C4B63_13g261, Uncharacterized protein, Trypanosoma cruzi

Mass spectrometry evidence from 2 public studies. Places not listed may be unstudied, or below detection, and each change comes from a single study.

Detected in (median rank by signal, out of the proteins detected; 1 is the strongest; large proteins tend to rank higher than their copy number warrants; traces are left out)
cultured cells  rank 1600 of 3200 (1 study)

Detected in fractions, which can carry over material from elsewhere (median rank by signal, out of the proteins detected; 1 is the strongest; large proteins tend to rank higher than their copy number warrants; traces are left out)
cultured cells, soluble fraction  rank 510 of 2000 (1 study)

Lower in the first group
Trypanosoma cruzi Sylvio X10 metacyclic trypomastigotes purified from culture vs Trypanosoma cruzi Sylvio X10 epimastigotes from axenic culture | metacyclic trypomastigotes vs epimastigotes | 3.3x (n=4)
Trypanosoma cruzi Sylvio X10 amastigotes purified from infected H9-C2 cardiomyocyte cultures vs Trypanosoma cruzi Sylvio X10 epimastigotes from axenic culture | amastigotes vs epimastigotes | 2.3x (n=4)
Trypanosoma cruzi Sylvio X10 cell culture-derived trypomastigotes from infected H9-C2 cardiomyocyte cultures vs Trypanosoma cruzi Sylvio X10 epimastigotes from axenic culture | cell-derived trypomastigotes vs epimastigotes | 2.2x (n=4)